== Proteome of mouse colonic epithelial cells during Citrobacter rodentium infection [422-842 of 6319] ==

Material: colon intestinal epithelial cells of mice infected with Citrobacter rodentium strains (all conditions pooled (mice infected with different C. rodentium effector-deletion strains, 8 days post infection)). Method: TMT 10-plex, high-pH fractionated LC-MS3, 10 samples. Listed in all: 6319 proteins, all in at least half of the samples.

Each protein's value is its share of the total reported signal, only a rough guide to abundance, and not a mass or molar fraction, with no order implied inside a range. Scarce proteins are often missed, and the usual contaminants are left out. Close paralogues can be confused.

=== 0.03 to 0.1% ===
gene,name
Abat,"4-aminobutyrate aminotransferase, mitochondrial"
Abcb1a,ATP-dependent translocase ABCB1
Abcf1,ATP-binding cassette sub-family F member 1
Acaa1a,"3-ketoacyl-CoA thiolase A, peroxisomal"
Acad8,"Isobutyryl-CoA dehydrogenase, mitochondrial"
Acsl1,Long-chain-fatty-acid--CoA ligase 1
Acsl3,Fatty acid CoA ligase Acsl3
Acsl5,Long-chain-fatty-acid--CoA ligase 5
Acss1,"Acetyl-coenzyme A synthetase 2-like, mitochondrial"
Actc1,"Actin, alpha cardiac muscle 1"
Actn1,Alpha-actinin-1
Agpat4,1-acyl-sn-glycerol-3-phosphate acyltransferase delta
Agps,"Alkyldihydroxyacetonephosphate synthase, peroxisomal"
Akap1,"A-kinase anchor protein 1, mitochondrial"
Alcam,CD166 antigen
Aldh1l1,Cytosolic 10-formyltetrahydrofolate dehydrogenase
Aldh3a2,Aldehyde dehydrogenase family 3 member A2
Aldh4a1,"Delta-1-pyrroline-5-carboxylate dehydrogenase, mitochondrial"
Aldh6a1,"Methylmalonate-semialdehyde/malonate-semialdehyde dehydrogenase [acylating], mitochondrial"
Aldoa,Fructose-bisphosphate aldolase A
Anxa11,Annexin A11
Anxa5,Annexin A5
Ap1b1,AP-1 complex subunit beta-1
Ap1g1,AP-1 complex subunit gamma-1
Ap2a1,AP-2 complex subunit alpha-1
Ap2b1,AP-2 complex subunit beta
Apool,MICOS complex subunit Mic27
Asph,Aspartyl/asparaginyl beta-hydroxylase
Atad1,Outer mitochondrial transmembrane helix translocase
Atp5if1,"ATPase inhibitor, mitochondrial"
Atp5pf,"ATP synthase peripheral stalk subunit F6, mitochondrial"
Atp7a,Copper-transporting ATPase 1
Atp8b1,Phospholipid-transporting ATPase IC
Atrx,Transcriptional regulator ATRX
B3galt5,"Beta-1,3-galactosyltransferase 5"
B3gnt7,"UDP-GlcNAc:betaGal beta-1,3-N-acetylglucosaminyltransferase 7"
Baiap2l1,BAR/IMD domain-containing adapter protein 2-like 1
Bcat2,"Branched-chain-amino-acid aminotransferase, mitochondrial"
Bclaf1,Bcl-2-associated transcription factor 1
C1galt1c1,C1GALT1-specific chaperone 1
Ca1,Carbonic anhydrase 1
Ca2,Carbonic anhydrase 2
Cand1,Cullin-associated NEDD8-dissociated protein 1
Cant1,Soluble calcium-activated nucleotidase 1
Cap1,Adenylyl cyclase-associated protein 1
Capn1,Calpain-1 catalytic subunit
Capn5,Calpain-5
Caprin1,Caprin-1
Cast,Calpastatin
Cbr1,Carbonyl reductase [NADPH] 1
Cbx1,Chromobox protein homolog 1
Cbx3,Chromobox protein homolog 3
Cbx5,Chromobox protein homolog 5
Ccdc47,PAT complex subunit CCDC47
Cct2,T-complex protein 1 subunit beta
Cct4,T-complex protein 1 subunit delta
Cct6a,T-complex protein 1 subunit zeta
Cct7,T-complex protein 1 subunit eta
Cct8,T-complex protein 1 subunit theta
Cd177,CD177 antigen
Cd2ap,CD2-associated protein
Cdhr2,Cadherin-related family member 2
Cdk5rap3,CDK5 regulatory subunit-associated protein 3
Cherp,Calcium homeostasis endoplasmic reticulum protein
Chgb,Secretogranin-1
Clint1,Clathrin interactor 1
Clmn,Calmin
Clptm1,Putative lipid scramblase CLPTM1
Clpx,"ATP-dependent clpX-like chaperone, mitochondrial"
Cmpk1,UMP-CMP kinase
Cnpy2,Protein canopy homolog 2
Copg1,Coatomer subunit gamma-1
Coro1c,Coronin-1C
Cox6b1,Cytochrome c oxidase subunit 6B1
Cox7c,"Cytochrome c oxidase subunit 7C, mitochondrial"
Cpt1a,"Carnitine O-palmitoyltransferase 1, liver isoform"
Csde1,Cold shock domain-containing protein E1
Csrp1,Cysteine and glycine-rich protein 1
Ctsd,Cathepsin D
Cxadr,Coxsackievirus and adenovirus receptor homolog
Cyb5r3,NADH-cytochrome b5 reductase 3
Cyp2c55,Cytochrome P450 2C55
Cyp2s1,Cytochrome P450 2S1
Cyp3a13,Cytochrome P450 3A13
Cyp51a1,Lanosterol 14-alpha demethylase
Dap3,Small ribosomal subunit protein mS29
Dars1,"Aspartate--tRNA ligase, cytoplasmic"
Dbt,"Lipoamide acyltransferase component of branched-chain alpha-keto acid dehydrogenase complex, mitochondrial"
Dctn1,Dynactin subunit 1
Dctn2,Dynactin subunit 2
Ddb1,DNA damage-binding protein 1
Ddost,Dolichyl-diphosphooligosaccharide--protein glycosyltransferase 48 kDa subunit
Ddx17,Probable ATP-dependent RNA helicase DDX17
Ddx42,ATP-dependent RNA helicase DDX42
Ddx46,Probable ATP-dependent RNA helicase DDX46
Decr1,"2,4-dienoyl-CoA reductase [(3E)-enoyl-CoA-producing], mitochondrial"
Dek,Protein DEK
Dhrs4,Dehydrogenase/reductase SDR family member 4
Dhrs7,Dehydrogenase/reductase SDR family member 7
Diaph1,Protein diaphanous homolog 1
Dkc1,H/ACA ribonucleoprotein complex subunit DKC1
Dlg1,Disks large homolog 1
Dlst,"Dihydrolipoyllysine-residue succinyltransferase component of 2-oxoglutarate dehydrogenase complex, mitochondrial"
Dnaja1,DnaJ homolog subfamily A member 1
Dnaja3,"DnaJ homolog subfamily A member 3, mitochondrial"
Dnajc10,DnaJ homolog subfamily C member 10
Dnm1l,Dynamin-1-like protein
Dnmt1,DNA (cytosine-5)-methyltransferase 1
Dstn,Destrin
Ech1,"Delta(3,5)-Delta(2,4)-dienoyl-CoA isomerase, mitochondrial"
Eci1,"Enoyl-CoA delta isomerase 1, mitochondrial"
Eif2s2,Eukaryotic translation initiation factor 2 subunit 2
Eif2s3x,"Eukaryotic translation initiation factor 2 subunit 3, X-linked"
Eif4a3,Eukaryotic initiation factor 4A-III
Eif5b,Eukaryotic translation initiation factor 5B
Emc1,ER membrane protein complex subunit 1
Entpd5,Ectonucleoside triphosphate diphosphohydrolase 5
Eps8,Epidermal growth factor receptor kinase substrate 8
Eps8l3,Epidermal growth factor receptor kinase substrate 8-like protein 3
Erbin,Erbin
Ergic1,Endoplasmic reticulum-Golgi intermediate compartment protein 1
Erlin2,Erlin-2
Ermp1,Endoplasmic reticulum metallopeptidase 1
Erp29,Endoplasmic reticulum resident protein 29
Erp44,Endoplasmic reticulum resident protein 44
Esyt1,Extended synaptotagmin-1
Exosc10,Exosome complex component 10
Ezr,Ezrin
Faf2,FAS-associated factor 2
Fhl1,Four and a half LIM domains protein 1
Ftsj3,pre-rRNA 2'-O-ribose RNA methyltransferase FTSJ3
Galnt12,Polypeptide N-acetylgalactosaminyltransferase 12
Galnt4,Polypeptide N-acetylgalactosaminyltransferase 4
Gatd3,"Glutamine amidotransferase-like class 1 domain-containing protein 3, mitochondrial"
Gatm,"Glycine amidinotransferase, mitochondrial"
Gcc2,GRIP and coiled-coil domain-containing protein 2
Gdpd1,Lysophospholipase D GDPD1
Glod4,Glyoxalase domain-containing protein 4
Gls,"Glutaminase kidney isoform, mitochondrial"
Gmds,"GDP-mannose 4,6 dehydratase"
Gna13,Guanine nucleotide-binding protein subunit alpha-13
Golga2,Golgin subfamily A member 2
Golim4,Golgi integral membrane protein 4
Golph3l,Golgi phosphoprotein 3-like
Gpa33,Cell surface A33 antigen
Gsn,Gelsolin
H1-1,Histone H1.1
H1-2,Histone H1.2
H1-4,Histone H1.4
H2az1,Histone H2A.Z
Hadh,"Hydroxyacyl-coenzyme A dehydrogenase, mitochondrial"
Hbb-b1,Hemoglobin subunit beta-1
Hcfc1,Host cell factor 1
Heph,Hephaestin
Hibch,"3-hydroxyisobutyryl-CoA hydrolase, mitochondrial"
Hip1r,Huntingtin-interacting protein 1-related protein
Hmgcl,"Hydroxymethylglutaryl-CoA lyase, mitochondrial"
Hmgn2,Non-histone chromosomal protein HMG-17
Hmox2,Heme oxygenase 2
Hnrnpa1,Heterogeneous nuclear ribonucleoprotein A1
Hnrnpd,Heterogeneous nuclear ribonucleoprotein D0
Hnrnpul1,Heterogeneous nuclear ribonucleoprotein U-like protein 1
Hsd17b10,3-hydroxyacyl-CoA dehydrogenase type-2
Hsd17b12,Very-long-chain 3-oxoacyl-CoA reductase
Hsd3b3,3 beta-hydroxysteroid dehydrogenase/Delta 5-->4-isomerase type 3
Hsp90aa1,Heat shock protein HSP 90-alpha
Idh1,Isocitrate dehydrogenase [NADP] cytoplasmic
Idh3g,"Isocitrate dehydrogenase [NAD] subunit gamma 1, mitochondrial"
Itga2,Integrin alpha-2
Kars1,Lysine--tRNA ligase
Lap3,Cytosol aminopeptidase
Ldha,L-lactate dehydrogenase A chain
Ldlr,Low-density lipoprotein receptor
Lman1,Protein ERGIC-53
Lman2,Vesicular integral-membrane protein VIP36
Lpcat3,Lysophospholipid acyltransferase 5
Lpp,Lipoma-preferred partner homolog
Lrba,Lipopolysaccharide-responsive and beige-like anchor protein
Lrp1,Prolow-density lipoprotein receptor-related protein 1
Lyar,Cell growth-regulating nucleolar protein
Manf,Mesencephalic astrocyte-derived neurotrophic factor
Map4,Microtubule-associated protein 4
Mars1,"Methionine--tRNA ligase, cytoplasmic"
Matr3,Matrin-3
Mcm3,DNA replication licensing factor MCM3
Mcu,"Calcium uniporter protein, mitochondrial"
Mdh1,"Malate dehydrogenase, cytoplasmic"
Metap2,Methionine aminopeptidase 2
Mfn1,Mitofusin-1
Mgat4c,"Alpha-1,3-mannosyl-glycoprotein 4-beta-N-acetylglucosaminyltransferase C"
Mpst,3-mercaptopyruvate sulfurtransferase
Mrpl11,Large ribosomal subunit protein uL11m
Mrpl37,Large ribosomal subunit protein mL37
Mrps22,Small ribosomal subunit protein mS22
Mrps27,Small ribosomal subunit protein mS27
Mrps31,Small ribosomal subunit protein mS31
Mrps7,Small ribosomal subunit protein uS7m
Mta2,Metastasis-associated protein MTA2
Mtarc2,Mitochondrial amidoxime reducing component 2
Mtco2,Cytochrome c oxidase subunit 2
Mthfd1,"C-1-tetrahydrofolate synthase, cytoplasmic"
Mtrex,Exosome RNA helicase MTR4
Mylk,"Myosin light chain kinase, smooth muscle"
Myo1e,Unconventional myosin-Ie
Nans,N-acetylneuraminate-9-phosphate synthase
Napa,Alpha-soluble NSF attachment protein
Napg,Gamma-soluble NSF attachment protein
Nat10,RNA cytidine acetyltransferase
Ndufa12,NADH dehydrogenase [ubiquinone] 1 alpha subcomplex subunit 12
Ndufa5,NADH dehydrogenase [ubiquinone] 1 alpha subcomplex subunit 5
Ndufa7,NADH dehydrogenase [ubiquinone] 1 alpha subcomplex subunit 7
Ndufb10,NADH dehydrogenase [ubiquinone] 1 beta subcomplex subunit 10
Ndufb5,"NADH dehydrogenase [ubiquinone] 1 beta subcomplex subunit 5, mitochondrial"
Ndufs3,"NADH dehydrogenase [ubiquinone] iron-sulfur protein 3, mitochondrial"
Ndufs6,"NADH dehydrogenase [ubiquinone] iron-sulfur protein 6, mitochondrial"
Ndufv1,"NADH dehydrogenase [ubiquinone] flavoprotein 1, mitochondrial"
Nherf1,Na(+)/H(+) exchange regulatory cofactor NHE-RF1
Niban1,Protein Niban 1
Nmes1,Normal mucosa of esophagus-specific gene 1 protein
Nop2,28S rRNA (cytosine-C(5))-methyltransferase
Nop58,Nucleolar protein 58
Nucb2,Nucleobindin-2
Nup133,Nuclear pore complex protein Nup133
Nup155,Nuclear pore complex protein Nup155
Nup210,Nuclear pore membrane glycoprotein 210
Nup214,Nuclear pore complex protein Nup214
Nvl,Nuclear valosin-containing protein-like
Oxct1,"Succinyl-CoA:3-ketoacid coenzyme A transferase 1, mitochondrial"
Pa2g4,Proliferation-associated protein 2G4
Parp1,Poly [ADP-ribose] polymerase 1
Pbrm1,Protein polybromo-1
Pdia5,Protein disulfide-isomerase A5
Pdlim1,PDZ and LIM domain protein 1
Pds5a,Sister chromatid cohesion protein PDS5 homolog A
Pfkp,"ATP-dependent 6-phosphofructokinase, platelet type"
Pfn1,Profilin-1
Pgam1,Phosphoglycerate mutase 1
Pgd,"6-phosphogluconate dehydrogenase, decarboxylating"
Pgk1,Phosphoglycerate kinase 1
Pkp3,Plakophilin-3
Plekha7,Pleckstrin homology domain-containing family A member 7
Pls1,Plastin-1
Polr2b,DNA-directed RNA polymerase II subunit RPB2
Ppa1,Inorganic pyrophosphatase
Ppif,"Peptidyl-prolyl cis-trans isomerase F, mitochondrial"
Ppig,Peptidyl-prolyl cis-trans isomerase G
Preb,Guanine nucleotide-exchange factor SEC12
Prkcd,Protein kinase C delta type
Prkcsh,Glucosidase 2 subunit beta
Prp4k,Serine/threonine-protein kinase PRP4 homolog
Prpf19,Pre-mRNA-processing factor 19
Prpf40a,Pre-mRNA-processing factor 40 homolog A
Prpf6,Pre-mRNA-processing factor 6
Psip1,PC4 and SFRS1-interacting protein
Psmc1,26S proteasome regulatory subunit 4
Psmc2,26S proteasome regulatory subunit 7
Psmc6,26S proteasome regulatory subunit 10B
Psmd2,26S proteasome non-ATPase regulatory subunit 2
Psme1,Proteasome activator complex subunit 1
Ptbp1,Polypyrimidine tract-binding protein 1
Ptcd3,Small ribosomal subunit protein mS39
Pygb,"Glycogen phosphorylase, brain form"
Rab10,Ras-related protein Rab-10
Rab11b,Ras-related protein Rab-11B
Rab14,Ras-related protein Rab-14
Rab18,Ras-related protein Rab-18
Rab1a,Ras-related protein Rab-1A
Rab6a,Ras-related protein Rab-6A
Rack1,Small ribosomal subunit protein RACK1
Rad50,DNA repair protein RAD50
Raly,RNA-binding protein Raly
Ran,GTP-binding nuclear protein Ran
Rangap1,Ran GTPase-activating protein 1
Rars1,"Arginine--tRNA ligase, cytoplasmic"
Rars2,"Probable arginine--tRNA ligase, mitochondrial"
Rbbp6,E3 ubiquitin-protein ligase RBBP6
Rbm14,RNA-binding protein 14
Rbm25,RNA-binding protein 25
Rmdn3,Regulator of microtubule dynamics protein 3
Rnasel,2-5A-dependent ribonuclease
Rpl13,Large ribosomal subunit protein eL13
Rpl13a,Large ribosomal subunit protein uL13
Rpl18,Large ribosomal subunit protein eL18
Rpl18a,Large ribosomal subunit protein eL20
Rpl19,Large ribosomal subunit protein eL19
Rpl23,Large ribosomal subunit protein uL14
Rpl24,Large ribosomal subunit protein eL24
Rpl27a,Large ribosomal subunit protein uL15
Rpl28,Large ribosomal subunit protein eL28
Rpl31,Large ribosomal subunit protein eL31
Rpl34,Large ribosomal subunit protein eL34
Rpl5,Large ribosomal subunit protein uL18
Rpl8,Large ribosomal subunit protein uL2
Rpl9,Large ribosomal subunit protein uL6
Rps13,Small ribosomal subunit protein uS15
Rps16,Small ribosomal subunit protein uS9
Rps17,Small ribosomal subunit protein eS17
Rps18,Small ribosomal subunit protein uS13
Rps25,Small ribosomal subunit protein eS25
Rps5,Small ribosomal subunit protein uS7
Rps6,Small ribosomal subunit protein eS6
Rps7,Small ribosomal subunit protein eS7
Rps8,Small ribosomal subunit protein eS8
Rpsa,Small ribosomal subunit protein uS2
Rsl1d1,Ribosomal L1 domain-containing protein 1
Ruvbl1,RuvB-like 1
Ruvbl2,RuvB-like 2
Safb,Scaffold attachment factor B1
Safb2,Scaffold attachment factor B2
Samm50,Sorting and assembly machinery component 50 homolog
Satb2,DNA-binding protein SATB2
Scfd1,Sec1 family domain-containing protein 1
Scin,Scinderin
Sdf4,45 kDa calcium-binding protein
Sec16a,Protein transport protein Sec16A
Sec22b,Vesicle-trafficking protein SEC22b
Serpinb1a,Leukocyte elastase inhibitor A
Sgpl1,Sphingosine-1-phosphate lyase 1
Shmt2,"Serine hydroxymethyltransferase, mitochondrial"
Sin3a,Paired amphipathic helix protein Sin3a
Slc12a7,Solute carrier family 12 member 7
Slc25a12,"Electrogenic aspartate/glutamate antiporter SLC25A12, mitochondrial"
Slc26a3,Chloride anion exchanger
Slc27a4,Long-chain fatty acid transport protein 4
Slc3a2,Amino acid transporter heavy chain SLC3A2
Slc4a7,Sodium bicarbonate cotransporter 3
Slmap,Sarcolemmal membrane-associated protein
Sltm,SAFB-like transcription modulator
Smarca4,SWI/SNF-related matrix-associated actin-dependent regulator of chromatin subfamily A member 4
Smarcc2,SWI/SNF complex subunit SMARCC2
Smc2,Structural maintenance of chromosomes protein 2
Smchd1,Structural maintenance of chromosomes flexible hinge domain-containing protein 1
Smpd3,Sphingomyelin phosphodiesterase 3
Snrnp70,U1 small nuclear ribonucleoprotein 70 kDa
Sod1,Superoxide dismutase [Cu-Zn]
Sod2,"Superoxide dismutase [Mn], mitochondrial"
Sorl1,Sortilin-related receptor
Sptlc2,Serine palmitoyltransferase 2
Srp54,Signal recognition particle subunit SRP54
Srpra,Signal recognition particle receptor subunit alpha
Srprb,Signal recognition particle receptor subunit beta
Ssr1,Translocon-associated protein subunit alpha
Ssrp1,FACT complex subunit SSRP1
Stim1,Stromal interaction molecule 1
Stip1,Stress-induced-phosphoprotein 1
Stoml2,"Stomatin-like protein 2, mitochondrial"
Strbp,Spermatid perinuclear RNA-binding protein
Suclg1,"Succinate--CoA ligase [ADP/GDP-forming] subunit alpha, mitochondrial"
Supt16h,FACT complex subunit SPT16
Synj2bp,Synaptojanin-2-binding protein
Taldo1,Transaldolase
Tardbp,TAR DNA-binding protein 43
Tcp1,T-complex protein 1 subunit alpha
Tes,Testin
Thoc1,THO complex subunit 1
Thoc2,THO complex subunit 2
Timm44,Mitochondrial import inner membrane translocase subunit TIM44
Tm9sf3,Transmembrane 9 superfamily member 3
Tmed10,Transmembrane emp24 domain-containing protein 10
Tpd52,Tumor protein D52
Tpi1,Triosephosphate isomerase
Trip12,E3 ubiquitin-protein ligase TRIP12
Tsfm,"Elongation factor Ts, mitochondrial"
U2surp,U2 snRNP-associated SURP motif-containing protein
Uba1,Ubiquitin-like modifier-activating enzyme 1
Ufl1,E3 UFM1-protein ligase 1
Ugdh,UDP-glucose 6-dehydrogenase
Upf1,Regulator of nonsense transcripts 1
Uqcrh,"Cytochrome b-c1 complex subunit 6, mitochondrial"
Uqcrq,Cytochrome b-c1 complex subunit 8
Uso1,General vesicular transport factor p115
Usp7,Ubiquitin carboxyl-terminal hydrolase 7
Usp9x,Ubiquitin carboxyl-terminal hydrolase 9X
Utp20,Small subunit processome component 20 homolog
Vapa,Vesicle-associated membrane protein-associated protein A
Vapb,Vesicle-associated membrane protein-associated protein B
Vim,Vimentin
Vps13c,Intermembrane lipid transfer protein VPS13C
Wdr1,WD repeat-containing protein 1
Xpo1,Exportin-1
Xrn2,5'-3' exoribonuclease 2
Yars1,"Tyrosine--tRNA ligase, cytoplasmic"
Yme1l1,ATP-dependent zinc metalloprotease YME1L1
Ywhaz,14-3-3 protein zeta/delta
Zc3h11a,Zinc finger CCCH domain-containing protein 11A
Zc3h18,Zinc finger CCCH domain-containing protein 18

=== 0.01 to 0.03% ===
gene_name,protein_name
Adnp,Activity-dependent neuroprotector homeobox protein
Aimp1,Aminoacyl tRNA synthase complex-interacting multifunctional protein 1
Aldh5a1,"Succinate-semialdehyde dehydrogenase, mitochondrial"
Ap3b1,AP-3 complex subunit beta-1
Ascc3,Activating signal cointegrator 1 complex subunit 3
Atp5me,"ATP synthase F(0) complex subunit e, mitochondrial"
Cdhr5,Cadherin-related family member 5
Chga,Chromogranin-A
Coro2a,Coronin-2A
Csnk2a1,Casein kinase II subunit alpha
Cttn,Src substrate cortactin
Ddx27,Probable ATP-dependent RNA helicase DDX27
Dock7,Dedicator of cytokinesis protein 7
Ehd4,EH domain-containing protein 4
Fam234a,Protein FAM234A
Hsd17b11,Estradiol 17-beta-dehydrogenase 11
Ipo5,Importin-5
Lasp1,LIM and SH3 domain protein 1
Lonp2,"Lon protease homolog 2, peroxisomal"
Lss,Lanosterol synthase
Lta4h,Leukotriene A-4 hydrolase
Mrps15,Small ribosomal subunit protein uS15m
Ncbp1,Nuclear cap-binding protein subunit 1
Ndufa8,NADH dehydrogenase [ubiquinone] 1 alpha subcomplex subunit 8
Ndufb11,"NADH dehydrogenase [ubiquinone] 1 beta subcomplex subunit 11, mitochondrial"
Pds5b,Sister chromatid cohesion protein PDS5 homolog B
Pld1,Phospholipase D1
Ptges2,Prostaglandin E synthase 2
Rbm17,Splicing factor 45
Rpl30,Large ribosomal subunit protein eL30
Slc16a1,Monocarboxylate transporter 1
Tcerg1,Transcription elongation regulator 1
Tomm40,Mitochondrial import receptor subunit TOM40 homolog
Ywhae,14-3-3 protein epsilon
Zdhhc13,Palmitoyltransferase ZDHHC13